== Mus musculus Monocarboxylate transporter 4 (Slc16a3) ==

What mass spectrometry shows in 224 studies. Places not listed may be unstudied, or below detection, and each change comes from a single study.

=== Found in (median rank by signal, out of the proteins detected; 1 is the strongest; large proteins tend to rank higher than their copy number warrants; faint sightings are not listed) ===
- spinal cord macrophages — rank 340 of 8400 (1 study)
- γδT17 cells — rank 440 of 6100 (1 study)
- MEF cells — rank 570 of 5100 (1 study)
- BMA3.1A7 cells — rank 680 of 5500 (1 study)
- ML-1 cells — rank 810 of 7000 (1 study)
- Neuro-2a cells — rank 710 of 5200 (4 studies, 510 to 1800)
- BV-2 cells — rank 770 of 6100 (2 studies, 730 to 810)
- skeletal muscle — rank 580 of 3500 (14 studies, middle half 470 to 1200)
- tibialis anterior muscle — rank 500 of 2500 (2 studies, 490 to 520)
- triceps brachii muscle — rank 530 of 2000 (1 study)
- extensor digitorum longus muscle — rank 690 of 3400 (2 studies, 470 to 920)
- tenocytes — rank 950 of 6200 (1 study)
- pulmonary artery smooth muscle cells — rank 620 of 2200 (1 study)
- gastrocnemius muscle — rank 770 of 3400 (5 studies, 480 to 920)
- quadriceps muscle — rank 730 of 3100 (3 studies, 540 to 1200)
- cultured microglia — rank 1100 of 7000 (1 study)
- muscle — rank 800 of 3500 (3 studies, 460 to 1300)
- cancer-associated fibroblasts — rank 1000 of 5500 (1 study)
- Th2 cells — rank 1200 of 7200 (2 studies, 1000 to 1300)
- synovial fluid — rank 640 of 2000 (1 study)
- cytotoxic T cells — rank 1200 of 6600 (5 studies, 1000 to 1800)
- cardiac outflow tract — rank 1200 of 6200 (1 study)
- activated splenocytes — rank 1100 of 5000 (1 study)
- bone marrow neutrophils — rank 960 of 4000 (3 studies, 760 to 2400)
- RAW264.7 cells — rank 1100 of 5100 (4 studies, 880 to 2200)
- LM3 cells — rank 1200 of 5800 (1 study)
- activated T cells — rank 770 of 2300 (1 study)
- T cells — rank 1400 of 7400 (1 study)
- CD4+ T cells — rank 1300 of 6100 (3 studies, 900 to 4100)
- immortalized bone marrow-derived macrophages — rank 1100 of 4800 (2 studies, 480 to 1800)
- bone marrow inflammatory monocytes — rank 1400 of 6700 (1 study)
- lymph node T cells — rank 1500 of 7000 (1 study)
- calvaria — rank 1200 of 4600 (1 study)
- Th17 cells — rank 1200 of 4600 (2 studies, 1100 to 1400)
- Hoxb8-derived neutrophils — rank 1200 of 3900 (1 study)
- blood myeloid cells — rank 1500 of 6000 (1 study)
- bone marrow-derived dendritic cells — rank 1100 of 3200 (1 study)
- embryo — rank 1500 of 5700 (1 study)
- lung fibroblasts — rank 1800 of 7100 (1 study)
- monocytic MDSCs — rank 960 of 1900 (1 study)
- head — rank 1700 of 5800 (1 study)
- forearm bone — rank 1800 of 6400 (1 study)
- immortalized macrophages — rank 1600 of 4900 (1 study)
- CD8+ T cells — rank 1900 of 6600 (11 studies, middle half 1400 to 2300)
- posterior presomitic mesoderm — rank 2000 of 7400 (1 study)
- gastruloids — rank 1700 of 5000 (1 study)
- pelvis — rank 1900 of 6100 (1 study)
- neural stem cells — rank 1900 of 6000 (2 studies, 1300 to 2600)
- nucleus pulposus — rank 1600 of 4300 (1 study)
- bone marrow-derived macrophages — rank 1900 of 6200 (8 studies, middle half 1600 to 2400)
- pericytes — rank 1800 of 5000 (1 study)
- neural retina — rank 2000 of 6200 (2 studies, 1300 to 2700)
- lung neutrophils — rank 1600 of 4000 (2 studies, 720 to 2600)
- retina — rank 1800 of 4500 (9 studies, middle half 1400 to 1900)
- rectus femoris muscle — rank 1400 of 2700 (1 study)
- liver-recruited macrophages — rank 1800 of 4600 (1 study)
- flexor digitorum brevis muscle — rank 1100 of 1700 (1 study)
- somites — rank 2400 of 7500 (1 study)
- intestinal organoids — rank 2100 of 5300 (2 studies, 1700 to 2500)
- mast cells — rank 2400 of 6600 (1 study)
- induced regulatory T cells — rank 1800 of 3800 (1 study)
- anterior presomitic mesoderm — rank 2600 of 7500 (1 study)
- femur — rank 2400 of 6200 (1 study)
- bone marrow — rank 2700 of 7600 (2 studies, 2500 to 2800)
- mixed forebrain culture — rank 1800 of 3300 (1 study)
- AML cells — rank 2300 of 5600 (1 study)
- T-cell blasts — rank 2000 of 4100 (1 study)
- full-grown oocytes — rank 1900 of 3800 (2 studies, 1600 to 2300)
- colon — rank 3000 of 8800 (3 studies, 2300 to 5600)
- intestine — rank 2400 of 4500 (1 study)
- osteoclasts — rank 2100 of 3400 (1 study)
- embryonic stem cells — rank 2700 of 5500 (14 studies, middle half 1800 to 3300)
- soleus muscle — rank 2600 of 4900 (2 studies, 2000 to 3100)
- microglia — rank 2900 of 5800 (3 studies, 240 to 4000)
- embryonic fibroblasts — rank 3000 of 6400 (8 studies, middle half 2700 to 4000)
- oocytes — rank 2300 of 3800 (2 studies, 2200 to 2500)
- peritoneal macrophages — rank 3200 of 6800 (1 study)
- macrophages — rank 2900 of 5500 (2 studies, 2500 to 3200)
- CGR8 cells — rank 3100 of 6000 (1 study)
- N9 microglia — rank 3200 of 6300 (1 study)
- B16 cells — rank 3200 of 5600 (1 study)
- alveolar macrophages — rank 2700 of 4000 (1 study)
- testis — rank 3700 of 7200 (3 studies, 2000 to 6400)
- retinal progenitor cells — rank 3000 of 4700 (1 study)
- peritoneal mast cells — rank 3000 of 4700 (1 study)
- intestinal epithelial cells — rank 3900 of 7300 (1 study)
- MutuDC cells — rank 3700 of 6400 (1 study)
- pancreatic cancer organoids — rank 3300 of 5100 (1 study)
- skin fibroblasts — rank 3400 of 5400 (1 study)
- B16-F10 cells — rank 4000 of 7400 (1 study)
- IMG microglial cells — rank 4200 of 8100 (1 study)
- hematopoietic progenitor cells — rank 3800 of 6600 (1 study)
- colon epithelial cells — rank 4000 of 7300 (2 studies, 3600 to 4400)
- preosteoclasts — rank 3700 of 5600 (1 study)
- kidney — rank 4200 of 6800 (1 study)
- NSC-34 cells — rank 4300 of 6300 (1 study)
- embryo head — rank 4700 of 7400 (1 study)
- fibroblasts — rank 4900 of 7900 (1 study)
- blood progenitor cells — rank 5000 of 8300 (1 study)
- spleen — rank 5300 of 8300 (5 studies, 4000 to 5700)
- lung — rank 5600 of 9100 (3 studies, 1900 to 5800)
- thoracic aorta — rank 5200 of 7900 (1 study)
- B cells — rank 5200 of 7500 (1 study)
- brain — rank 6600 of 9900 (1 study)

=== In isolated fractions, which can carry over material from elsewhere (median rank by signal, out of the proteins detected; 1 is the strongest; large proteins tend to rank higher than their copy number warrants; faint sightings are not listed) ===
- E0771 LM2 cells, plasma membrane — rank 13 of 3300 (1 study)
- T-cell blasts, T-cell immunological synaptosomes — rank 140 of 3300 (1 study)
- cytotoxic T cells, extracellular vesicles — rank 110 of 1500 (1 study)
- T-cell blasts, exosomes — rank 180 of 3100 (1 study)
- COPI vesicles — rank 76 of 560 (1 study)
- induced regulatory T cells, cell surface — rank 200 of 2400 (1 study)
- HCA1 hepatocellular carcinoma cells, extracellular vesicles — rank 110 of 560 (1 study)
- pancreatic cancer cells, cell surface — rank 140 of 590 (1 study)
- embryonic stem cells, cell surface — rank 250 of 1000 (1 study)
- bone marrow, membranes — rank 1000 of 8500 (1 study)
- skeletal muscle, soluble fraction — rank 610 of 3100 (1 study)
- bone marrow neutrophils, neutrophil extracellular traps (Mus musculus with SFTS virus) — rank 830 of 4200 (1 study)
- gastrocnemius muscle, soluble fraction — rank 950 of 4300 (1 study)
- bone marrow, cytoplasm — rank 2400 of 8000 (1 study)

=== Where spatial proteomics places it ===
- plasma membrane — E14TG2a cells

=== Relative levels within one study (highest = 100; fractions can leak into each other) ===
- cultured microglia 100, microglia 1
- skeletal muscle 100, bone marrow 35, spleen 20, lung 11, down to brain 6
- fractions of neural stem cells: nucleus 100, whole 71, cytosol 35
- fractions of 4T1 cells: blebbisomes 100

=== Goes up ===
- TLR9 ligand added vs none, in wild-type B cells stimulated with anti-IgM and anti-CD40 — splenic CD23+ B cells from mice, purified and stimulated in vitro — 5.1x (n=4)
- TLR9 ligand added vs none, in Rock1 knockout B cells stimulated with anti-IgM and anti-CD40 — splenic CD23+ B cells from mice, purified and stimulated in vitro — 5.4x (n=4)
- anti-CD40 + IL-4 (40 h) vs naive — B cells purified from lymph nodes of adult C57BL/6 mice — quantified only in CD40 + IL-4 (n=3)
- anti-IgM + anti-CD40 (40 h) vs naive — B cells purified from lymph nodes of adult C57BL/6 mice — quantified only in IgM + CD40 (n=3)
- anti-IgM + anti-CD40 + IL-4 (40 h) vs naive — B cells purified from lymph nodes of adult C57BL/6 mice — quantified only in IgM + CD40 + IL-4 (n=3)
- anti-IgM + IL-4 (40 h) vs naive — B cells purified from lymph nodes of adult C57BL/6 mice — quantified only in IgM + IL-4 (n=3)
- LPS (10 ng/ml, 24 h) vs untreated — bone marrow-derived macrophages differentiated in vitro with M-CSF from C57BL/6J mice — 1.7x (n=4)
- CD3/CD28 stimulation for 48 h vs not stimulated, Foxk1 knockout — CD8+ T cells from wild-type mice — quantified only in KO 48 h (n=4)
- wild-type C. rodentium-attached cells (6 dpi) vs uninfected — EpCAM+ colonic epithelial cells sorted from distal colon of C57BL/6 mice — 2.6x (n=3)
- CRM12 C. rodentium-attached cells (6 dpi) vs uninfected — EpCAM+ colonic epithelial cells sorted from distal colon of C57BL/6 mice — 2.3x (n=3)
- C. rodentium-attached vs non-attached cells, wild-type infection at 6 dpi — EpCAM+ colonic epithelial cells sorted from distal colon of C57BL/6 mice — 2x (n=3)
- C. rodentium-attached vs non-attached cells, CRM12 infection at 6 dpi — EpCAM+ colonic epithelial cells sorted from distal colon of C57BL/6 mice — 1.5x (n=3)
- 24 h of epiblast-like cell induction vs untreated — mouse embryonic stem cells (E14TG2a) differentiated towards epiblast-like cells — 4x (n=4)
- 48 h of epiblast-like cell induction vs untreated — mouse embryonic stem cells (E14TG2a) differentiated towards epiblast-like cells — 13x (n=4)
- 72 h of epiblast-like cell induction vs untreated — mouse embryonic stem cells (E14TG2a) differentiated towards epiblast-like cells — 12x (n=4)
- serum/LIF steady state vs 2iL ground state — mouse E14Tg2a embryonic stem cells — 4.4x (n=3)
- epiblast-like stem cells (72 h) vs 2iL ground state — mouse E14Tg2a embryonic stem cells — 5.4x (n=3)
- 2iL to serum/LIF for 3 days vs 2iL — mouse E14Tg2a embryonic stem cells — 5.9x (n=3)
- 2iL to serum/LIF for 7 days vs 2iL — mouse E14Tg2a embryonic stem cells — 4.8x (n=3); this study has 2 more such comparisons
- XO vs XX wild type — female 1.8 XX mouse embryonic stem cells — 1.5x (n=6)
- catalytic-mutant LSD1 (A540E/K662A) rescue vs Lsd1 knockout — mouse CCE embryonic stem cells — 1.4x (n=4)
- epiblast-like cells (48 h differentiation) vs naive embryonic stem cells, both wild type — epiblast-like cells differentiated for 48 h from mouse J1 embryonic stem cells vs naive mouse J1 embryonic stem cells cultured in 2i/LIF — 3.5x (n=3)
- 48 h vs 0 h — mouse embryonic stem cell-derived gastruloids — 1.7x (n=3)
- medium from Atg7 knockout adipocytes vs medium from wild type adipocytes, both on high-fat diet — medium conditioned for 24 h by gonadal white adipose tissue adipocytes from high-fat-diet-fed mice — 2.6x (n=4)
- Lrrc58 siRNA A vs scramble siRNA — primary hepatocytes isolated from mouse liver, cultured — 1.4x (n=5)
- day 4 neutrophils vs day 0 progenitors, control cells — neutrophils differentiated from mouse Hoxb8 cells for 4 days vs mouse Hoxb8 cell-derived progenitors, before differentiation — 6.1x (n=3)
- LPS (24 h) vs untreated, in wild type cells — immortalized adult-derived mouse microglial (IMG) cells — 1.8x (n=3)
- HCC recurrence vs no recurrence — distant normal liver tissue of mice with hepatocellular carcinoma — 4.2x (n=7)
- Neisseria OMVs (50 µg/mL, 24 h) vs PBS — mouse macrophages in culture — 1.8x (n=3)
- IgE and IL-4 vs untreated — cultured primary mouse mast cells — 1.9x (n=4)
- IgE, IL-4 and IL-33 vs untreated — cultured primary mouse mast cells — 1.8x (n=4)
- osmotic stress (sucrose 450 mosm/L, 24 h) vs control medium, both mock transfected — mouse embryonic fibroblast (MEF) cells — 1.6x (n=5)
- osmotic stress (sucrose 450 mosm/L, 24 h) vs control medium, both Bpgm knockdown — mouse embryonic fibroblast (MEF) cells — 1.9x (n=5)
- APP NL-G-F knock-in vs wild type, 12 months old — CD11b-positive microglia isolated from cerebrum of mice — 1.6x (n=3)
- Cln3Δex7/8 homozygous vs control, at 12 months of age — acutely isolated (CD11b MACS) microglia from mice — 1.7x (n=4)
- bafilomycin A1 vs mock — MutuDC dendritic cell line from mouse — 3x (n=3)
- postnatal day 15 vs day 10 — oocytes isolated from mouse ovaries — quantified only in P15 (n=6)
- ERK inhibitor (24 h) vs DMSO — primary myoblasts isolated from mouse gastrocnemius muscle and expanded in culture — quantified only in ERK inhibitor (n=3)
- IFN-γ and LPS (24 h) vs untreated — mouse RAW264.7 macrophage cell line — 2.4x (n=3, technical repeats)
- IFN-γ activation vs resting — phagosomes isolated from RAW264.7 mouse macrophages — 6x (n=3)
- rod-specific Vhl knockout vs control — photoreceptor segments of retinas from 2.5-month-old mice — 2.8x (n=6)
- Pkp2 conditional knockout vs control — right ventricle of mice — 1.4x (n=5)
- imiquimod with vehicle gel vs vehicle gel only — back skin of adult mice — 1.5x (n=6)
- hypoxia vs normoxia, wild type — murine T cells — 2.8x (n=4)

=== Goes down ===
- blastocyst vs full-grown oocyte — blastocysts from C57BL/6J female x PWK/PhJ male mice, cultured in vitro from 8-cell embryos vs full-grown oocytes of C57BL/6J female mice — quantified only in Full-grown oocyte (n=2)
- LPS plus dexamethasone vs LPS alone (24 h) — bone marrow-derived macrophages differentiated in vitro with M-CSF from C57BL/6J mice — 1.9x (n=4)
- NAE1 knockout vs wild type — activated CD8+ T cells from mice — 2.6x (n=4)
- Beng50 vs untreated, wild-type cells — cultured mouse cells with wild-type ZNG1 — 3.2x (n=4)
- Usp30 knockout vs wild type, IL-2 maintained — in vitro activated cytotoxic T lymphocytes from mouse, maintained in IL-2 — 1.8x (n=4)
- Usp30 knockout vs wild type, both restimulated with anti-CD3 for 4.5 h — in vitro activated cytotoxic T lymphocytes from mouse, maintained in IL-2 — 1.9x (n=4)
- Usp30 knockout vs wild type, both restimulated with anti-CD3 for 4.5 h plus cycloheximide — in vitro activated cytotoxic T lymphocytes from mouse, maintained in IL-2 — 2.2x (n=4)
- oxaliplatin (50 uM, 48 h) vs vehicle — cultured dorsal root ganglion explants of adult wild-type mice — 2.1x (n=4)
- oxaliplatin (25 uM, 48 h) vs vehicle — cultured dorsal root ganglion explants of adult wild-type mice — 1.9x (n=4)
- day 3 vs day 0 of reprogramming, CYLD-deficient — mouse embryonic fibroblasts and early iPSC colonies during reprogramming with Yamanaka factors — 1.6x (n=3)
- 2i + LIF medium vs serum + LIF medium — 46C mouse embryonic stem cells — 2.4x (n=2)
- Elp3 knockout vs control, both DMSO — mouse EPP2 pancreatic cancer cells with doxycycline-induced Cas9 — 1.8x (n=5)
- 50 nM rapamycin (40 h) vs DMSO in control cells — mouse EPP2 pancreatic cancer cells with doxycycline-induced Cas9 — 2.1x (n=5)
- Ctu1 knockout vs control, both with 50 nM rapamycin — mouse EPP2 pancreatic cancer cells with doxycycline-induced Cas9 — 2.1x (n=5)
- Elp3 knockout vs control, both with 50 nM rapamycin — mouse EPP2 pancreatic cancer cells with doxycycline-induced Cas9 — 2x (n=5); this study has 2 more such comparisons
- COX10 knockout vs wild type — gastrocnemius muscle of adult male mice — 1.7x (n=3)
- 72 h vs 0 h — mouse embryonic stem cell-derived gastruloids — 3x (n=3)
- 96 h vs 0 h — mouse embryonic stem cell-derived gastruloids — 3x (n=3)
- 120 h vs 0 h — mouse embryonic stem cell-derived gastruloids — 3.2x (n=3)
- Pam3CSK4 priming then transfected Kdo2-lipid A vs untreated — immortalized bone-marrow-derived macrophages from mice — 2x (n=3)
- hymeglusin vs untreated control — mouse small intestinal organoids grown in culture — 7.4x (n=3)
- differentiated enterocyte-like state (Wnt inhibition with IWP-2) vs crypt-like state (Wnt stimulation with CHIR99021) — mini-gut organoids grown from mouse Lgr5+ intestinal stem cells in Matrigel — 1.6x (n=3)
- differentiated (Wnt inhibition, IWP-2) vs crypt-like (Wnt stimulation, CHIR99021) — mini-gut organoids grown in Matrigel from mouse Lgr5+ intestinal stem cells — 1.6x (n=3)
- Slc33a1 knockout with empty vector vs Slc33a1 cDNA add-back — Slc33a1 knockout KPK mouse lung cancer cells — 5.5x (n=3)
- Ndufs4 knockout vs non-targeting control — allograft tumors of mouse melanoma cells grown in C57BL/6 mice — 1.4x (n=4)
- Tmed6 knockdown vs control — mouse MIN6 pancreatic beta-cells — 2.4x (n=4)
- 4F mini-oocytes (day 21) vs in vivo fully grown oocytes — oocyte-like cells (mini-oocytes) induced in culture from mouse embryonic stem cells vs fully grown oocytes collected from ovaries of mice — quantified only in In vivo oocytes (n=3)
- voluntary wheel running vs sedentary, female mice at ZT16 — quadriceps muscle of young mice — 1.5x (n=3)

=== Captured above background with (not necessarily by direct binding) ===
- CD5-OST pull-down vs wild-type control pull-down, anti-CD3 and anti-CD4 stimulation for 120 s — Strep-Tactin pull-downs from short-term expanded primary CD4+ T cells of mice — 2.9x (n=3)
- CD5-OST pull-down vs wild-type control pull-down, anti-CD3 and anti-CD4 stimulation for 300 s — Strep-Tactin pull-downs from short-term expanded primary CD4+ T cells of mice — 3.1x (n=3)
- PSD95 intrabody-TurboID vs control TurboID, AppNL-G-F mice, 1 month — biotinylated proteins captured from hippocampal CA1 pyramidal neurons of mice — quantified only in APP 1m PSD95 (n=4)
- hydroxylamine-treated vs no-hydroxylamine control, untreated cells — acyl-biotin exchange pull-downs from immortalized mouse bone marrow-derived macrophages — quantified only in untreated HA+ (n=3)
- hydroxylamine-treated vs no-hydroxylamine control, LPS-stimulated cells — acyl-biotin exchange pull-downs from immortalized mouse bone marrow-derived macrophages — quantified only in LPS HA+ (n=3)

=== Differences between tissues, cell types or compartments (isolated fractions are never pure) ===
- nucleus vs cytosol — mouse neural stem cells — 2.6x higher (n=4)
- sorted mast cells vs total peritoneal exudate cells — Mus musculus — 4.9x higher (n=6)
- type IIb vs type I fibers — myosin-heavy-chain-immunolabeled, laser-microdissected skeletal muscle fibers from soleus and tibialis anterior of wild-type mice — 9.2x higher (n=15)
- type IIx vs type I fibers — myosin-heavy-chain-immunolabeled, laser-microdissected skeletal muscle fibers from soleus and tibialis anterior of wild-type mice — 7.7x higher (n=13)
- TIS vs parental cell lysate — Mus musculus T-cell blasts — 86x higher (n=3)
- exosomes vs parental cell lysate — Mus musculus T-cell blasts — 85x higher (n=3)
- TIS vs parental cell lysate — Mus musculus T-cell blasts — 71x higher (n=3)
- exosomes vs parental cell lysate — Mus musculus T-cell blasts — 30x higher (n=3)
- CD8+ vs CD4+ T-cell blast lysate — Mus musculus T-cell blasts — 2.2x higher (n=3)